Phosphoproteome of human OVCAR-8 ovarian cancer cells after 1 hour of brigatinib versus untreated

Human OVCAR-8 ovarian carcinoma cells were exposed to 2.5 µM brigatinib for 1 hour, and their phosphopeptides were compared with those of untreated cells. Brigatinib was designed against the ALK tyrosine kinase but at micromolar doses also inhibits EGFR family receptors, IGF1R, FAK and others. At this early time, phosphorylation changes mostly reflect altered kinase signalling rather than changes in protein amount.

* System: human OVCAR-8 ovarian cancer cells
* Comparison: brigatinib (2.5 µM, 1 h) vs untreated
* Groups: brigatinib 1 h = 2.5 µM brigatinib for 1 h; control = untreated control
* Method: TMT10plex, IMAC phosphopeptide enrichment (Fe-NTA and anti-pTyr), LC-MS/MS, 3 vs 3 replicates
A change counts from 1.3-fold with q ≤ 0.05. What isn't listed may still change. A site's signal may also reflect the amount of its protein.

Of 22162 phosphorylation sites compared, 27 were higher and 164 lower in “brigatinib 1 h” than in “control”.

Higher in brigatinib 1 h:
SRSF7 S165 (Serine/arginine-rich splicing factor 7) [Q16629]: 3.1-fold; PTK2 T575 (Focal adhesion kinase 1) [Q05397]: 3-fold; SRSF6 S190 (Serine/arginine-rich splicing factor 6) [Q13247]: 3-fold; SRSF6 S192 (Serine/arginine-rich splicing factor 6) [Q13247]: 2.9-fold; ZC3H13 S1014 (Zinc finger CCCH domain-containing protein 13) [Q5T200]: 2.8-fold; ZC3H13 S1025 (Zinc finger CCCH domain-containing protein 13) [Q5T200]: 2.7-fold; ZC3H13 S1017 (Zinc finger CCCH domain-containing protein 13) [Q5T200]: 2.6-fold; PTK2 Y861 (Focal adhesion kinase 1) [Q05397]: 2.5-fold; CDK12 S359 (Cyclin-dependent kinase 12) [Q9NYV4]: 2.5-fold; SRSF7 S227 (Serine/arginine-rich splicing factor 7) [Q16629]: 2.4-fold; CHERP S806 (Calcium homeostasis endoplasmic reticulum protein) [Q8IWX8]: 2.3-fold; SFSWAP S868 (Splicing factor, suppressor of white-apricot homolog) [Q12872]: 2.2-fold; BCAR1 T326 (Breast cancer anti-estrogen resistance protein 1) [P56945]: 2.1-fold; SRRM2 S510 (Serine/arginine repetitive matrix protein 2) [Q9UQ35]: 2-fold; SRRM1 T727 (Serine/arginine repetitive matrix protein 1) [Q8IYB3]: 2-fold; BCAR3 Y266 (Breast cancer anti-estrogen resistance protein 3) [O75815]: 2-fold; BCAR3 Y117 (Breast cancer anti-estrogen resistance protein 3) [O75815]: 2-fold; PNISR S563 (Arginine/serine-rich protein PNISR) [Q8TF01]: 1.8-fold; PCYT1A S331 (Choline-phosphate cytidylyltransferase A) [P49585]: 1.8-fold; NEDD9 Y345 (Enhancer of filamentation 1) [Q14511]: 1.8-fold; MLLT6 S220 (Protein AF-17) [P55198]: 1.8-fold; TSC2 S1341 (Tuberin) [P49815]: 1.8-fold.
SON S1950 (Protein SON) [P18583]: 1.7-fold; MTCL1 S481 (Microtubule cross-linking factor 1) [Q9Y4B5]: 1.7-fold; RALBP1 S34 (RalA-binding protein 1) [Q15311]: 1.6-fold; BCAR1 Y327 (Breast cancer anti-estrogen resistance protein 1) [P56945]: 1.6-fold; THRAP3 S747 (Thyroid hormone receptor-associated protein 3) [Q9Y2W1]: 1.5-fold.

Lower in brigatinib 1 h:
ADAM17 T822 (Disintegrin and metalloproteinase domain-containing protein 17) [P78536]: 7-fold; ATXN1L S615 (Ataxin-1-like) [P0C7T5]: 6.7-fold; AP3D1 S9 (AP-3 complex subunit delta-1) [O14617]: 6.3-fold; CAST T73 (Calpastatin) [P20810]: 6-fold; UBR5 S327 (E3 ubiquitin-protein ligase UBR5) [O95071]: 4.9-fold; AHNAK S135 (Neuroblast differentiation-associated protein AHNAK) [Q09666]: 4.8-fold; SH3PXD2B S675 (SH3 and PX domain-containing protein 2B) [A1X283]: 4.7-fold; TPD52 S176 (Tumor protein D52) [P55327]: 4.6-fold; GAB1 S683 (GRB2-associated-binding protein 1) [Q13480]: 4.6-fold; SRRM1 S10 (Serine/arginine repetitive matrix protein 1) [Q8IYB3]: 4.5-fold; EHBP1 S649 (EH domain-binding protein 1) [Q8NDI1]: 4.4-fold; HEATR1 S1190 (HEAT repeat-containing protein 1) [Q9H583]: 4.1-fold; WBP4 S277 (WW domain-binding protein 4) [O75554]: 3.9-fold; SH3BP2 S427 (SH3 domain-binding protein 2) [P78314]: 3.8-fold.
HS6ST1 S280 (Heparan-sulfate 6-O-sulfotransferase 1) [O60243]: 3.8-fold; ACIN1 S815 (Apoptotic chromatin condensation inducer in the nucleus) [Q9UKV3]: 3.7-fold; CAMK2G T382 (Calcium/calmodulin-dependent protein kinase type II subunit gamma) [Q13555]: 3.7-fold; ABCF1 S166 (ATP-binding cassette sub-family F member 1) [Q8NE71]: 3.7-fold; ETV3 S29 (ETS translocation variant 3) [P41162]: 3.6-fold; AKAP12 S1587 (A-kinase anchor protein 12) [Q02952]: 3.4-fold; PEA15 S116 (Astrocytic phosphoprotein PEA-15) [Q15121]: 3.4-fold; KIF1B S1645 (Kinesin-like protein KIF1B) [O60333]: 3.3-fold; LUZP1 T938 (Leucine zipper protein 1) [Q86V48]: 3.3-fold; KNSTRN S171 (Small kinetochore-associated protein) [Q9Y448]: 3.3-fold; CARMIL1 S880 (F-actin-uncapping protein LRRC16A) [Q5VZK9]: 3.2-fold; MRTFB S66 (Myocardin-related transcription factor B) [Q9ULH7]: 3.1-fold; UBAP2 T259 (Ubiquitin-associated protein 2) [Q5T6F2]: 3.1-fold; TMPO T211 (Lamina-associated polypeptide 2, isoforms beta/gamma) [P42167]: 3.1-fold.
PPP1R3E S33 (Protein phosphatase 1 regulatory subunit 3E) [Q9H7J1]: 3-fold; PHF2 S853 (Lysine-specific demethylase PHF2) [O75151]: 3-fold; RBMX2 S314 (RNA-binding motif protein, X-linked 2) [Q9Y388]: 2.9-fold; OXR1 S202 (Oxidation resistance protein 1) [Q8N573]: 2.9-fold; PALLD S893 (Palladin) [Q8WX93]: 2.9-fold; BOD1L1 T733 (Biorientation of chromosomes in cell division protein 1-like 1) [Q8NFC6]: 2.9-fold; ALKBH5 S371 (RNA demethylase ALKBH5) [Q6P6C2]: 2.8-fold; THRAP3 S575 (Thyroid hormone receptor-associated protein 3) [Q9Y2W1]: 2.7-fold; WASL Y256 (Actin nucleation-promoting factor WASL) [O00401]: 2.7-fold; UBAP2 T260 (Ubiquitin-associated protein 2) [Q5T6F2]: 2.7-fold; GPSM1 S492 (G-protein-signaling modulator 1) [Q86YR5]: 2.7-fold; PRPF6 S143 (Pre-mRNA-processing factor 6) [O94906]: 2.7-fold; SERBP1 S338 (SERPINE1 mRNA-binding protein 1) [Q8NC51]: 2.7-fold; CAMK2D S333 (Calcium/calmodulin-dependent protein kinase type II subunit delta) [Q13557]: 2.7-fold.
RSF1 S392 (Remodeling and spacing factor 1) [Q96T23]: 2.7-fold; PLEKHH3 S76 (Pleckstrin homology domain-containing family H member 3) [Q7Z736]: 2.6-fold; MYH10 T1960 (Myosin-10) [P35580]: 2.6-fold; KIAA1143 S146 (Uncharacterized protein KIAA1143) [Q96AT1]: 2.6-fold; MLH1 S388 (DNA mismatch repair protein Mlh1) [P40692]: 2.6-fold; EIF4B S497 (Eukaryotic translation initiation factor 4B) [P23588]: 2.6-fold; DNAJC9 S109 (DnaJ homolog subfamily C member 9) [Q8WXX5]: 2.6-fold; TNK2 Y827 (Activated CDC42 kinase 1) [Q07912]: 2.5-fold; ETS2 S310 (Protein C-ets-2) [P15036]: 2.5-fold; LUZP1 S1023 (Leucine zipper protein 1) [Q86V48]: 2.5-fold; TNRC6A S1270 (Trinucleotide repeat-containing gene 6A protein) [Q8NDV7]: 2.5-fold; HMBOX1 S152 (Homeobox-containing protein 1) [Q6NT76]: 2.4-fold; PROSER2 S34 (Proline and serine-rich protein 2) [Q86WR7]: 2.4-fold; ALKBH5 S379 (RNA demethylase ALKBH5) [Q6P6C2]: 2.4-fold.
SASH1 S137 (SAM and SH3 domain-containing protein 1) [O94885]: 2.4-fold; CAVIN1 S237 (Caveolae-associated protein 1) [Q6NZI2]: 2.4-fold; NELFE S165 (Negative elongation factor E) [P18615]: 2.4-fold; MICAL3 S984 ([F-actin]-monooxygenase MICAL3) [Q7RTP6]: 2.4-fold; ZC3H18 S532 (Zinc finger CCCH domain-containing protein 18) [Q86VM9]: 2.4-fold; GPSM1 T503 (G-protein-signaling modulator 1) [Q86YR5]: 2.3-fold; MYH10 S1952 (Myosin-10) [P35580]: 2.3-fold; RPS21 S65 (Small ribosomal subunit protein eS21) [P63220]: 2.3-fold; TNS3 S1105 (Tensin-3) [Q68CZ2]: 2.3-fold; CDC42EP1 S353 (Cdc42 effector protein 1) [Q00587]: 2.3-fold; LUC7L S332 (Putative RNA-binding protein Luc7-like 1) [Q9NQ29]: 2.3-fold; TMPO T208 (Lamina-associated polypeptide 2, isoforms beta/gamma) [P42167]: 2.2-fold; SNX29 S268 (Sorting nexin-29) [Q8TEQ0]: 2.2-fold; TPD52L1 S149 (Tumor protein D53) [Q16890]: 2.2-fold.
ANLN S661 (Anillin) [Q9NQW6]: 2.2-fold; ITPRID2 S644 (Protein ITPRID2) [P28290]: 2.2-fold; ETS1 T38 (Protein C-ets-1) [P14921]: 2.2-fold; CTNND1 S320 (Catenin delta-1) [O60716]: 2.2-fold; MAPK3 Y204 (Mitogen-activated protein kinase 3) [P27361]: 2.1-fold; BZW1 S391 (eIF5-mimic protein 2) [Q7L1Q6]: 2.1-fold; EHBP1 S1058 (EH domain-binding protein 1) [Q8NDI1]: 2.1-fold; TRIO S2662 (Triple functional domain protein) [O75962]: 2.1-fold; TNKS1BP1 S836 (182 kDa tankyrase-1-binding protein) [Q9C0C2]: 2.1-fold; ARGLU1 S56 and/or S58 (Arginine and glutamate-rich protein 1) [Q9NWB6]: 2.1-fold; INA S469 (Alpha-internexin) [Q16352]: 2.1-fold; LIMA1 S369 (LIM domain and actin-binding protein 1) [Q9UHB6]: 2.1-fold; PEAK1 Y531 (Inactive tyrosine-protein kinase PEAK1) [Q9H792]: 2.1-fold; UBE4B S105 (Ubiquitin conjugation factor E4 B) [O95155]: 2.1-fold.
OSBPL3 S34 (Oxysterol-binding protein-related protein 3) [Q9H4L5]: 2.1-fold; PPFIA1 T450 (Liprin-alpha-1) [Q13136]: 2.1-fold; NEDD9 Y629 (Enhancer of filamentation 1) [Q14511]: 2.1-fold; GIT2 S415 (ARF GTPase-activating protein GIT2) [Q14161]: 2-fold; GAB1 Y627 (GRB2-associated-binding protein 1) [Q13480]: 2-fold; VPS13C S737 (Intermembrane lipid transfer protein VPS13C) [Q709C8]: 2-fold; DENND1A S538 (DENN domain-containing protein 1A) [Q8TEH3]: 2-fold; TBC1D4 S569 (TBC1 domain family member 4) [O60343]: 2-fold; LMO7 S246 (LIM domain only protein 7) [Q8WWI1]: 2-fold; EVL S331 (Ena/VASP-like protein) [Q9UI08]: 2-fold; HGS Y289 (Hepatocyte growth factor-regulated tyrosine kinase substrate) [O14964]: 2-fold; AFDN S239 (Afadin) [P55196]: 2-fold; RAB2A Y3 (Ras-related protein Rab-2A) [P61019]: 1.9-fold; TACC2 T2373 (Transforming acidic coiled-coil-containing protein 2) [O95359]: 1.9-fold.
USP8 S641 (Ubiquitin carboxyl-terminal hydrolase 8) [P40818]: 1.9-fold; CRK Y136 (Adapter molecule crk) [P46108]: 1.9-fold; MAPK1 Y187 (Mitogen-activated protein kinase 1) [P28482]: 1.9-fold; LYSMD3 S53 and/or T54 (LysM and putative peptidoglycan-binding domain-containing protein 3) [Q7Z3D4]: 1.9-fold; AFDN S240 (Afadin) [P55196]: 1.9-fold; PNN S694 (Pinin) [Q9H307]: 1.9-fold; ERBIN S1286 (Erbin) [Q96RT1]: 1.9-fold; AHNAK S5110 (Neuroblast differentiation-associated protein AHNAK) [Q09666]: 1.9-fold; GIT2 S421 (ARF GTPase-activating protein GIT2) [Q14161]: 1.8-fold; GAB1 Y659 (GRB2-associated-binding protein 1) [Q13480]: 1.8-fold; PPFIA1 S668 (Liprin-alpha-1) [Q13136]: 1.8-fold; LIMA1 S371 and/or S373 (LIM domain and actin-binding protein 1) [Q9UHB6]: 1.8-fold; MAPK1 T185 (Mitogen-activated protein kinase 1) [P28482]: 1.8-fold; MAP4 T942 (Microtubule-associated protein 4) [P27816]: 1.8-fold.
NHERF1 S269 (Na(+)/H(+) exchange regulatory cofactor NHE-RF1) [O14745]: 1.8-fold; JCAD S1281 (Junctional cadherin 5-associated protein) [Q9P266]: 1.8-fold; KIF1B S1057 (Kinesin-like protein KIF1B) [O60333]: 1.8-fold; RTN3 S246 (Reticulon-3) [O95197]: 1.8-fold; MTFR1 S290 (Mitochondrial fission regulator 1) [Q15390]: 1.8-fold; MAP4 S941 (Microtubule-associated protein 4) [P27816]: 1.8-fold; GAB1 S419 (GRB2-associated-binding protein 1) [Q13480]: 1.7-fold; CAMK2D T336 (Calcium/calmodulin-dependent protein kinase type II subunit delta) [Q13557]: 1.7-fold; AHNAK S4425 (Neuroblast differentiation-associated protein AHNAK) [Q09666]: 1.7-fold; PCNX3 S246 (Pecanex-like protein 3) [Q9H6A9]: 1.7-fold; MIB1 S416 (E3 ubiquitin-protein ligase MIB1) [Q86YT6]: 1.7-fold; HSPA4L S579 (Heat shock 70 kDa protein 4L) [O95757]: 1.7-fold; EPB41 S95 (Protein 4.1) [P11171]: 1.7-fold; HOMER3 S256 (Homer protein homolog 3) [Q9NSC5]: 1.7-fold.
ARHGAP27 S633 (Rho GTPase-activating protein 27) [Q6ZUM4]: 1.7-fold; SEC16A Y1339 (Protein transport protein Sec16A) [O15027]: 1.7-fold; GAB2 S543 (GRB2-associated-binding protein 2) [Q9UQC2]: 1.7-fold; SCYL1 S754 (N-terminal kinase-like protein) [Q96KG9]: 1.7-fold; AKAP13 S2720 and/or S2728 (A-kinase anchor protein 13) [Q12802]: 1.7-fold; SRRM2 S2415 (Serine/arginine repetitive matrix protein 2) [Q9UQ35]: 1.7-fold; NUAK1 S603 (NUAK family SNF1-like kinase 1) [O60285]: 1.7-fold; SERBP1 S330 (SERPINE1 mRNA-binding protein 1) [Q8NC51]: 1.7-fold; NFIL3 S353 (Nuclear factor interleukin-3-regulated protein) [Q16649]: 1.7-fold; TPR S2155 (Nucleoprotein TPR) [P12270]: 1.7-fold; PKP3 S313 (Plakophilin-3) [Q9Y446]: 1.7-fold; EIF4B S597 (Eukaryotic translation initiation factor 4B) [P23588]: 1.6-fold; PROSER2 S212 (Proline and serine-rich protein 2) [Q86WR7]: 1.6-fold; STMN1 S16 (Stathmin) [P16949]: 1.6-fold.
CABLES1 S290 (CDK5 and ABL1 enzyme substrate 1) [Q8TDN4]: 1.6-fold; SPAG9 S732 (C-Jun-amino-terminal kinase-interacting protein 4) [O60271]: 1.6-fold; TRIM28 S489 (Transcription intermediary factor 1-beta) [Q13263]: 1.6-fold; ZDHHC5 S409 (Palmitoyltransferase ZDHHC5) [Q9C0B5]: 1.6-fold; GOLGA4 S71 (Golgin subfamily A member 4) [Q13439]: 1.6-fold; MAPK7 S731 and/or T733 (Mitogen-activated protein kinase 7) [Q13164]: 1.6-fold; FCHO2 S403 (F-BAR domain only protein 2) [Q0JRZ9]: 1.6-fold; PLEKHG3 T964 (Pleckstrin homology domain-containing family G member 3) [A1L390]: 1.6-fold; CDC42EP3 S100 (Cdc42 effector protein 3) [Q9UKI2]: 1.6-fold; EIF4B S207 (Eukaryotic translation initiation factor 4B) [P23588]: 1.6-fold; RAB6A S184 (Ras-related protein Rab-6A) [P20340]: 1.5-fold; LARP1 T376 (La-related protein 1) [Q6PKG0]: 1.5-fold; PLEKHG3 S1006 (Pleckstrin homology domain-containing family G member 3) [A1L390]: 1.5-fold; FARP1 S878 (FERM, ARHGEF and pleckstrin domain-containing protein 1) [Q9Y4F1]: 1.5-fold.
SEC16A S1327 (Protein transport protein Sec16A) [O15027]: 1.5-fold; BLTP3B S989 (Bridge-like lipid transfer protein family member 3B) [A0JNW5]: 1.5-fold; WDR44 S162 (WD repeat-containing protein 44) [Q5JSH3]: 1.5-fold; AKAP12 S1512 (A-kinase anchor protein 12) [Q02952]: 1.5-fold; AKAP1 S151 (A-kinase anchor protein 1, mitochondrial) [Q92667]: 1.5-fold; AKAP12 S504 (A-kinase anchor protein 12) [Q02952]: 1.5-fold; TRIO S1723 (Triple functional domain protein) [O75962]: 1.5-fold; ARHGAP23 S554 (Rho GTPase-activating protein 23) [Q9P227]: 1.5-fold; DOCK5 S1834 (Dedicator of cytokinesis protein 5) [Q9H7D0]: 1.5-fold; LRRFIP2 S18 (Leucine-rich repeat flightless-interacting protein 2) [Q9Y608]: 1.4-fold.

Phosphorylation of the ERK2 activation loop (MAPK1 Y187) falls, along with sites on the ERK-binding protein PEA15 (S116) and the adaptor GAB1 (S683), pointing to reduced MAPK pathway activity. Sites on SR splicing factors (SRSF6, SRSF7) and on focal adhesion signalling proteins (FAK Y861, BCAR1, BCAR3, NEDD9) rise. Given the dose, many of these changes may come from kinases other than ALK.